== Rattus norvegicus Znfx1 – NFX1-type zinc finger-containing protein 1 [F1LMA9] ==

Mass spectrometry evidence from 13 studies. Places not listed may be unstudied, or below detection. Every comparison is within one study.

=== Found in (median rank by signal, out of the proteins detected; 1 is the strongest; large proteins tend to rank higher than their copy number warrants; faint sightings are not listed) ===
* spinal cord | rank 2700 of 7100 (1 study)
* NR8383 cells | rank 3000 of 6000 (1 study)
* INS-1E cells | rank 4200 of 10000 (1 study)
* neurointermediate lobe of pituitary | rank 3700 of 7400 (2 studies, 2900 to 4400)
* kidney | rank 4400 of 7600 (2 studies, 4200 to 4600)
* heart | rank 4200 of 6700 (1 study)
* hippocampus | rank 5700 of 8500 (2 studies, 5300 to 6100)

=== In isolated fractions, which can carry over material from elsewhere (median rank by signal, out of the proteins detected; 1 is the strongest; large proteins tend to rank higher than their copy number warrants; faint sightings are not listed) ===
* liver, microsomes | rank 1400 of 5400 (1 study)

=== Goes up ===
* neonatal rat ventricular myocytes in culture; Tbx18 transduction vs GFP transduction: 1.3x (n=5)

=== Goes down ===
* membrane-enriched fraction of rat L6 myoblast cell line differentiated into myotubes; 3 days of differentiation vs undifferentiated myoblasts: 1.5x (n=3)
* membrane-enriched fraction of rat L6 myoblast cell line differentiated into myotubes; 7-day myotubes vs undifferentiated myoblasts: 1.6x (n=3)